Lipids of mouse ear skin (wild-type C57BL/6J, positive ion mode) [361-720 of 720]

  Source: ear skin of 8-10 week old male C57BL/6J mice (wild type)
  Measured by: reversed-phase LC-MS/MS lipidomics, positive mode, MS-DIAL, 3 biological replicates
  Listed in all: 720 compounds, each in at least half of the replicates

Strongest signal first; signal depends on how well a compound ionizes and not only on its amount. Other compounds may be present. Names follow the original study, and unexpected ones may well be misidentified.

  HexCer 18:1;O2/22:0;O
  PC 35:4
  TG 16:0_17:0_20:1
  LPC 26:0
  PE P-16:0/22:4
  PC 37:4
  PC 38:1
  LPE O-18:1
  Cer 17:1;O2/26:1
  TG 18:1_18:1_19:1
  PC 39:6
  SM 40:2;O2
  TG 12:0_14:1_16:1
  DG O-18:0/20:0
  TG 18:1_20:1_22:6
  TG 15:1_16:1_22:6
  PI 40:6
  PE 38:5
  TG 12:0_18:2_18:3
  TG O-18:1_16:0_16:0
  PC O-32:0
  HexCer 18:1;O2/24:1
  CAR 20:1
  PC 40:1
  TG 22:1_18:2_18:2
  TG 10:0_12:0_16:0
  PE 40:5
  PS 34:1
  PC 44:1
  CerEOS 18:1;O2/50:2
  Cer 17:1;O2/28:0
  TG O-22:1_20:1_20:1
  TG O-16:1_16:0_16:0
  PE P-18:1/20:3
  PE 16:1_22:6
  TG 10:0_16:2_18:2
  PE P-16:1/22:2
  TG 14:0_15:1_18:1
  TG O-18:0_16:1_18:1
  PC 44:2
  PI 36:3
  TG O-16:0_16:0_20:1
  PG 16:0_18:1
  PE P-18:1/22:5
  Cer 18:1;O2/24:0
  CE 21:1
  HexCer 43:1;O3
  SM 33:0;O3
  NAE 18:3
  CE 16:1
  SM 44:1;O2
  NAE 14:0
  PE 16:1_16:1
  PE P-17:0/20:4
  TG 20:1_18:2_22:6
  TG O-18:1_16:1_16:1
  TG 20:1_20:1_18:2
  Cer 18:1;O2/16:0
  TG 9:0_16:0_18:2
  TG 18:0_18:1_19:1
  PE P-16:0/20:5
  DG O-16:0/20:0
  SM 18:1;O2/21:0
  Cer 17:1;O2/52:3
  PC 38:5
  Cer 18:0;O3/16:0;O
  TG 18:1_20:5_22:6
  Cer 17:1;O2/16:1
  PC 40:8
  TG 16:1_18:1_26:1
  HexCer 18:1;O2/23:0
  PE P-18:0/22:5
  TG 18:2_20:3_22:6
  TG 18:1_18:1_22:1
  PS 42:2
  PE 36:5
  LPE 18:2
  HexCer 17:1;O2/24:0
  TG 16:1_20:5_22:6
  TG O-16:0_16:0_16:1
  PS 36:3
  PI 38:3
  PC 37:1
  LPC 20:0
  SM 34:0;O3
  CAR 20:2
  HexCer 18:1;O2/52:3
  TG 18:1_22:6_22:6
  PE 38:4
  CE 18:2
  DG O-17:1/19:1
  SM 42:3;O2
  PE O-36:5
  DG O-16:0/21:1
  HexCer 18:1;O2/16:0;O
  PC 37:6
  DG 14:0_16:0
  PE 36:3
  CE 26:1
  CAR 20:4
  Cer 18:1;O2/53:3
  TG 18:1_24:1_18:2
  TG 15:0_16:0_16:0
  CerEOS 17:1;O2/52:2
  PC O-36:2
  Cer 18:1;O2/28:0
  HexCer 18:1;O2/22:0
  SM 36:0;O2
  Cer 17:0;O2/28:0
  SM 37:1;O3
  PC O-36:3
  PE 38:6
  PE P-18:2/22:6
  Cer 18:1;O2/26:1
  LPC 15:0
  LPE 22:6
  PC 36:6
  PI 32:2
  HexCer 18:1;O2/16:0
  PC 33:2
  TG 18:2_22:6_22:6
  TG 18:0_18:0_18:1
  DG 16:0_20:1
  TG 10:0_12:0_14:0
  TG 12:0_14:0_16:3
  SM 34:2;O3
  TG 14:0_15:0_14:1
  CE 28:1
  PC 40:3
  PC 19:0_18:1
  DG 24:0_18:1
  PE 40:4
  PC O-32:2
  Cer 17:0;O3/26:1;O
  PE 16:0_16:1
  CAR 17:0
  HexCer 18:1;O2/18:0
  DG 16:0_22:6
  DG 16:0_22:5
  DG 16:0_20:4
  DG O-15:0/21:1
  CE 18:0
  TG O-18:1_20:1_20:1
  PE 35:1
  PS 36:1
  Cer 18:1;O2/54:3
  TG O-20:1_20:1_20:1
  PC O-42:7
  Cer 18:1;O2/18:0
  Cer 16:1;O2/16:0;O
  Cer 18:1;O2/34:1;O
  SM 45:1;O3
  PE 35:3
  Cer 17:1;O2/32:0;O
  PS 34:2
  TG 19:1_20:1_18:2
  PC 40:4
  LPE 16:1
  SM 41:3;O2
  Cer 18:1;O2/52:2
  PC 24:1_18:2
  LPC 20:4
  PE O-40:9
  TG O-22:0_18:1_18:1
  DG 18:1_22:6
  TG 15:0_16:0_18:0
  PS 42:1
  DG 16:0_18:0
  PI 38:6
  TG 10:0_12:0_18:1
  TG 16:0_20:0_21:0
  PI 40:5
  Cer 18:1;O2/32:0;O
  CL 36:3_36:3
  TG 14:0_14:0_14:0
  DG O-17:1/20:2
  PE P-15:0/20:4
  CAR 14:1
  TG 20:2_20:3_20:5
  PC O-40:6
  LPC 14:0
  LPC 22:6
  PC 29:0
  BMP 18:2_18:2
  PI 37:4
  PC 28:0
  Cer 18:1;O2/16:1
  PE P-20:0/20:4
  CL 36:4_36:4
  PC 30:1
  TG 12:0_12:0_16:0
  PG 22:6_22:6
  PE P-15:0/18:1
  Cer 17:1;O2/34:0;O
  TG O-16:1_16:1_16:1
  PE 40:1
  PC 44:12
  TG 16:0_22:0_18:1
  PC O-35:6
  SM 42:4;O2
  TG 17:1_19:1_21:1
  Cer 17:1;O2/34:1;O
  PE 37:2
  LPC 20:1
  TG 18:1_18:2_24:2
  CAR 16:2
  PI 33:2
  HexCer 17:1;O2/54:3
  PI 35:2
  PI 38:2
  CL 36:3_36:4
  PS 35:1
  PS 40:7
  DG O-22:1/20:1
  HexCer 17:1;O2/52:3
  DG 20:1_18:2
  Cer 17:1;O2/16:0
  Cer 18:0;O3/26:1;O
  PE O-36:1
  LPC 19:0
  HexCer 18:1;O2/24:2
  PI 32:1
  HexCer 18:1;O2/20:0
  DG O-17:1/19:2
  PC 42:7
  TG 9:0_18:2_18:2
  Cer 15:2;O3/26:0;O
  PC 37:7
  TG 18:1_21:1_18:2
  DG O-16:0/12:0
  PE P-16:0/20:3
  DG 24:0_18:2
  Cer 18:0;O2/16:0
  CAR 20:5
  PE 36:1
  DG 18:2_18:3
  PC 36:0
  PE P-18:0/22:4
  Cer 18:2;O2/24:1
  PE 42:4
  DG 16:1_22:6
  DG O-16:0/18:1
  PS 36:2
  PE 34:1
  PC 19:0_22:6
  HexCer 18:1;O2/24:1;O
  LPC 20:2
  DG 15:0_18:2
  PE 33:1
  Cer 16:0;O3/26:1;O
  SM 41:2;O2
  DG 16:1_17:1
  Cer 16:1;O2/50:2
  Cer 18:1;O2/34:0;O
  Cer 17:1;O2/24:1
  Cer 17:1;O2/49:2
  DG 17:1_18:1
  LPC 24:1
  Cer 17:1;O2/22:0
  HexCer 18:1;O2/54:3
  Cer 43:1;O3
  TG O-14:0_16:0_16:1
  PE 39:6
  PC O-39:8
  PI 34:0
  TG 14:0_15:0_16:0
  DG 16:1_18:3
  PI 34:3
  PE P-17:0/18:1
  TG 18:1_20:1_22:4
  CAR 22:5
  PE 40:2
  BMP 18:2_22:6
  PC 41:6
  PE P-18:1/17:1
  Cer 18:1;O2/20:4
  PC 39:8
  SM 32:0;O3
  PI 38:1
  Cer 18:1;O2/20:0
  CE 14:1
  TG O-18:1_14:0_14:0
  PS 38:5
  CE 20:2
  HexCer 18:1;O2/24:2;O
  LPC 21:0
  PC 39:2
  PC 39:4
  PC 44:3
  PC 41:7
  PE O-42:10
  DG 18:0_20:3
  DG 12:0_16:1
  DG 17:0_16:1
  NAE 26:0
  Cer 17:1;O2/48:2
  TG O-16:0_14:1_16:1
  PS 38:6
  SM 31:1;O3
  TG 10:0_12:0_12:0
  CE 22:2
  DG 22:0_24:0
  SM 31:1;O2
  LPE O-16:2
  PE 34:2
  PC 42:6
  SM 36:1;O3
  DG 17:1_18:2
  DG 15:0_16:1
  PS 44:11
  LPE 22:5
  PC O-35:7
  CE 17:0
  CE 23:0
  PE O-40:3
  HexCer 17:1;O2/50:2
  HexCer 18:1;O2/50:2
  DG 17:0_18:2
  TG 18:1_18:1_26:1
  PE P-15:0/18:2
  DG 14:0_14:0
  NAE 24:0
  CAR 20:0
  PS 22:6_22:6
  DG 18:0_22:6
  PC O-31:0
  PI 40:7
  CE 16:0
  PE P-18:1/20:1
  PC O-30:0
  PE P-18:2/16:1
  LPC 22:1
  DG 18:2_20:2
  PC O-43:7
  DG 23:0_24:0
  TG O-18:1_8:0_8:0
  Cer 18:1;O2/30:0
  HexCer 40:0;O2
  LPC 28:0
  DG 14:1_14:1
  PC 30:2
  HexCer 52:2;O3
  CAR 22:1
  SM 36:3;O3
  PC O-56:0
  SHexCer 18:1;O2/24:1
  DG 18:2_22:5
  SHexCer 18:1;O2/24:0
  PE 40:3
  PE P-18:0/20:3
  PS 38:4
  HexCer 18:1;O2/52:2
  Cer 18:1;O2/54:4
  DG 18:0_22:5
  PI 37:2
  SM 38:0;O2
  DG O-18:1_16:1
  PC 42:4
  LPE 20:5
  DG 12:0_14:0